# 15 kDa phosphoprotein enriched in astrocytes (PEA15), Bos taurus

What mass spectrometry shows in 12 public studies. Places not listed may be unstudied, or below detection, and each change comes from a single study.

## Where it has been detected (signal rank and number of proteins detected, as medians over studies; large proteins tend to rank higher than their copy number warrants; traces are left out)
- testis — no. 180 of 4400 (1 study)
- vitreous humor — no. 150 of 1200 (1 study)
- endometrial epithelial cells — no. 430 of 1700 (1 study)
- cerebral cortex — no. 380 of 1200 (1 study)
- corpus luteum — no. 620 of 1700 (1 study)
- granulosa cells — no. 970 of 4100 (1 study)
- arcuate nucleus — no. 1200 of 4300 (1 study)
- anterior pituitary — no. 1300 of 3800 (1 study)
- submandibular gland — no. 1700 of 3100 (1 study)
- rumen epithelium — no. 1700 of 3000 (1 study)
- kidney — no. 2400 of 5200 (1 study)

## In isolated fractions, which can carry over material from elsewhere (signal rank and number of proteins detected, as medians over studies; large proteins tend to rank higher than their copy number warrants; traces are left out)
- lens cortex, soluble fraction — no. 54 of 710 (1 study)
- lens cortex, insoluble fraction — no. 250 of 1200 (1 study)

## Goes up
- corpus luteum of German Fleckvieh dairy cows | estrous cycle day 8-12 vs day 5-7 | 1.7-fold (n=8)

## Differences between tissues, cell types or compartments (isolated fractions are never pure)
- insoluble fraction of lens cortex fiber cells from bovine lenses | outer cortex region 1 vs outer cortex region 2 | 4-fold higher (n=4)
- soluble fraction of lens cortex fiber cells from bovine lenses | outer cortex region 1 vs outer cortex region 2 | 2-fold higher (n=4)
- insoluble fraction of lens cortex fiber cells from bovine lenses | outer cortex region 2 vs inner cortex | 2.2-fold higher (n=4)
- soluble fraction of lens cortex fiber cells from bovine lenses | outer cortex region 2 vs inner cortex | 3.1-fold higher (n=4)